**Pseudomonas aeruginosa PA14_49280, Probable transglycolase [A0A0H2Z802]**

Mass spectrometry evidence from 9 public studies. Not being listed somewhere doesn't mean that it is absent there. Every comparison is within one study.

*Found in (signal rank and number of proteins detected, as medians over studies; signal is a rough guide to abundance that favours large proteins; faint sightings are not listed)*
• cultured cells; rank 920 of 2500 (8 studies, middle half 580 to 1000)

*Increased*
• nutrient-replete growth vs 48 h nitrogen starvation, in Pseudomonas aeruginosa UCBPP-PA14 cells in MOPS minimal medium: 1.5× (n=4)
• 6 h vs 1 h of growth, in Pseudomonas aeruginosa PA14 liquid cultures: 2.1× (n=4)

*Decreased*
• 10 µM calprotectin vs untreated, in Pseudomonas aeruginosa PA14 cells grown in metal-replete chemically defined medium: 1.6× (n=5)